SLAP-Flag interactors in human SW620 colorectal cancer cells by SILAC anti-Flag pull-down

SLAP (Src-like adaptor protein, encoded by SLA) is a small adaptor with SH3 and SH2 domains that dampens tyrosine kinase receptor signalling. It has been proposed as a tumour suppressor in colorectal cancer. SW620 cells, which express little endogenous SLAP, were metabolically labelled with heavy or light lysine and arginine, and Flag-tagged SLAP was overexpressed in the heavy-labelled cells. The two lysates were mixed and immunoprecipitated with anti-Flag beads, so proteins enriched on the heavy side are candidate SLAP partners.

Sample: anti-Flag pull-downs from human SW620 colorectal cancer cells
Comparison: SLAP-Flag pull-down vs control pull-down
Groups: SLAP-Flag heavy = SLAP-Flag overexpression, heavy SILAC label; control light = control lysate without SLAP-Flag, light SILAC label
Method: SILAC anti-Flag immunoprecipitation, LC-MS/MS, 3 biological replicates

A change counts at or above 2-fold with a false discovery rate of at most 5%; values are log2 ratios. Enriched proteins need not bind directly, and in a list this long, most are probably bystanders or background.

Of 1147 proteins tested, 160 were enriched.

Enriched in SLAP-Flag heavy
GEMIN4 [P57678]  +3.6
PRKDC [P78527]  +3.3
IPO7 [O95373]  +3.1
GCN1 [Q92616]  +3.1
ARFGEF2 [Q9Y6D5]  +3.0
TIMM23 [O14925]  +2.8
LTN1 [O94822]  +2.8
IPO9 [Q96P70]  +2.7
ERLIN2 [O94905]  +2.7
XPOT [O43592]  +2.6
IMMT [Q16891]  +2.6
ATAD3A [Q9NVI7]  +2.6
ARHGEF28 [Q8N1W1]  +2.6
SLC25A13 [Q9UJS0]  +2.5
TFRC [P02786]  +2.5
ERLIN1 [O75477]  +2.5
XPO1 [O14980]  +2.5
AKAP8L [Q9ULX6]  +2.4
PPP6R3 [Q5H9R7]  +2.4
SMN1 [Q16637]  +2.4
PTDSS1 [P48651]  +2.4
SLC25A3 [Q00325]  +2.4
DDX20 [Q9UHI6]  +2.3
ATAD3B [Q5T9A4]  +2.3
ZWILCH [Q9H900]  +2.3
SLC25A11 [Q02978]  +2.3
PEX16 [Q9Y5Y5]  +2.3
UBE3C [Q15386]  +2.3
SMPD4 [Q9NXE4]  +2.3
ANAPC5 [Q9UJX4]  +2.3
SLC25A6 [P12236]  +2.3
IPO4 [Q8TEX9]  +2.3
TELO2 [Q9Y4R8]  +2.3
MON2 [Q7Z3U7]  +2.2
TECR [Q9NZ01]  +2.2
SLC25A12 [O75746]  +2.2
IPO5 [O00410]  +2.2
FASTKD5 [Q7L8L6]  +2.2
ABCD3 [P28288]  +2.2
SLC25A19 [Q9HC21]  +2.2
PRKACB [P22694]  +2.2
KNTC1 [P50748]  +2.2
SLC25A5 [P05141]  +2.1
ARFGEF1 [Q9Y6D6]  +2.1
EXOC3 [O60645]  +2.1
UBR5 [O95071]  +2.1
GBF1 [Q92538]  +2.1
CSE1L [P55060]  +2.1
XPO7 [Q9UIA9]  +2.1
THEM6 [Q8WUY1]  +2.1
TMEM33 [P57088]  +2.1
DCAF1 [Q9Y4B6]  +2.1
SLC25A4 [P12235]  +2.1
ISOC1 [Q96CN7]  +2.1
DNAJB12 [Q9NXW2]  +2.1
SEC16A [O15027]  +2.1
TTC27 [Q6P3X3]  +2.1
DHCR7 [Q9UBM7]  +2.1
SMARCAD1 [Q9H4L7]  +2.1
ECPAS [Q5VYK3]  +2.1
PPP6C [O00743]  +2.0
BDH1 [Q02338]  +2.0
MTOR [P42345]  +2.0
TNPO3 [Q9Y5L0]  +2.0
HACD3 [Q9P035]  +2.0
NCAPD3 [P42695]  +2.0
ALG1 [Q9BT22]  +2.0
XPO5 [Q9HAV4]  +2.0
HSD17B12 [Q53GQ0]  +2.0
SLC25A10 [Q9UBX3]  +2.0
PPP6R1 [Q9UPN7]  +2.0
NUP205 [Q92621]  +2.0
USP9X [Q93008]  +2.0
RICTOR [Q6R327]  +2.0
TTI1 [O43156]  +2.0
TMCO1 [Q9UM00]  +2.0
SLC25A1 [P53007]  +2.0
SQOR [Q9Y6N5]  +1.9
NCAPG2 [Q86XI2]  +1.9
DNAAF5 [Q86Y56]  +1.9
SFXN4 [Q6P4A7]  +1.9
ATP1A1 [P05023]  +1.9
SLC16A1 [P53985]  +1.9
ZW10 [O43264]  +1.9
EMD [P50402]  +1.9
TNPO1 [Q92973]  +1.9
VAC14 [Q08AM6]  +1.9
SDCBP [O00560]  +1.9
GEMIN2 [O14893]  +1.9
EXOC5 [O00471]  +1.9
S100A4 [P26447]  +1.9
RAF1 [P04049]  +1.9
TBC1D5 [Q92609]  +1.9
AGK [Q53H12]  +1.8
IPO11 [Q9UI26]  +1.8
ATP5MF [P56134]  +1.8
AUP1 [Q9Y679]  +1.8
TBL2 [Q9Y4P3]  +1.8
RIC8A [Q9NPQ8]  +1.8
ATP2A2 [P16615]  +1.8
UQCRC2 [P22695]  +1.8
ABCC1 [P33527]  +1.8
BTAF1 [O14981]  +1.8
SEC61A1 [P61619]  +1.8
CDC16 [Q13042]  +1.8
PPP6R2 [O75170]  +1.8
EXOC7 [Q9UPT5]  +1.8
TOMM22 [Q9NS69]  +1.7
VPS8 [Q8N3P4]  +1.7
SMC4 [Q9NTJ3]  +1.7
FANCD2 [Q9BXW9]  +1.7
SSR1 [P43307]  +1.7
CHTF18 [Q8WVB6]  +1.7
MYBBP1A [Q9BQG0]  +1.7
MSH2 [P43246]  +1.7
UBAC2 [Q8NBM4]  +1.7
VDAC3 [Q9Y277]  +1.7
RPN2 [P04844]  +1.7
ACSL3 [O95573]  +1.7
FANCI [Q9NVI1]  +1.7
CAD [P27708]  +1.7
SFXN3 [Q9BWM7]  +1.7
ANKRD28 [O15084]  +1.7
NDUFA4 [O00483]  +1.6
COG3 [Q96JB2]  +1.6
SMC2 [O95347]  +1.6
VPS53 [Q5VIR6]  +1.6
MLEC [Q14165]  +1.6
TRIM25 [Q14258]  +1.6
MGST3 [O14880]  +1.6
EPHA2 [P29317]  +1.6
EXOC1 [Q9NV70]  +1.6
SLC25A22 [Q9H936]  +1.6
MMS19 [Q96T76]  +1.6
MAPKAP1 [Q9BPZ7]  +1.5
SLC35E1 [Q96K37]  +1.5
CPT1A [P50416]  +1.5
PNPLA6 [Q8IY17]  +1.5
AIFM1 [O95831]  +1.5
KPNB1 [Q14974]  +1.5
COPG2 [Q9UBF2]  +1.5
DDOST [P39656]  +1.5
RNF213 [Q63HN8]  +1.4
NFXL1 [Q6ZNB6]  +1.4
INF2 [Q27J81]  +1.4
SLC3A2 [P08195]  +1.4
PHB2 [Q99623]  +1.4
MSH6 [P52701]  +1.3
EXOC4 [Q96A65]  +1.3
SLC7A5 [Q01650]  +1.3
COPB1 [P53618]  +1.3
VPS16 [Q9H269]  +1.3
FRYL [O94915]  +1.3
HADHA [P40939]  +1.2
IPO8 [O15397]  +1.1
NDUFS1 [P28331]  +1.1
COPA [P53621]  +1.1
TUBB [P07437]  +1.1
IDH3B [O43837]  +1.0
YTHDF2 [Q9Y5A9]  +1.0

Two E3 ubiquitin ligases, UBE3C and listerin (LTN1), are enriched, alongside the SMN complex (GEMIN4, SMN1, DDX20) and several nuclear transport receptors (IPO7, IPO9, IPO8, XPO1, XPOT). Many mitochondrial inner-membrane and ER-membrane proteins, such as TIMM23, MIC60, ATAD3A, the SLC25 carriers and the erlins, also appear. Membrane proteins like these can co-purify nonspecifically from detergent lysates, and the bait was overexpressed, so each partner needs independent confirmation.